# Compounds annotated in washed orange peel (Citrus x sinensis) by LC-MS/MS

The outer skin of an orange that had been polluted on its surface was washed and kept unexposed to air, then extracted with ethanol. The extract was analysed by reversed-phase liquid chromatography with tandem mass spectrometry in positive ion mode. Metabolites were named by matching fragment spectra against reference libraries, so only a fraction of the peel's chemistry is represented.

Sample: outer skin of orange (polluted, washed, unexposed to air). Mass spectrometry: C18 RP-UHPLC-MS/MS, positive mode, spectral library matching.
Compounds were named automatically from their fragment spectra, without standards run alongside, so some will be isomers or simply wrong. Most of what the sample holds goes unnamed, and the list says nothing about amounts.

  5-Demethylnobiletin
  6-Demethoxytangeretin
  Columbianetin
  Feruloylputrescine
  Isosakuranetin
  Meranzin
  Tetrahydroharman-3-carboxylic acid
  Tryptophan
  Tyrosine

5-Demethylnobiletin and 6-demethoxytangeretin are polymethoxylated flavones that are especially abundant in sweet orange peel. Meranzin is a Citrus coumarin and isosakuranetin a Citrus flavanone.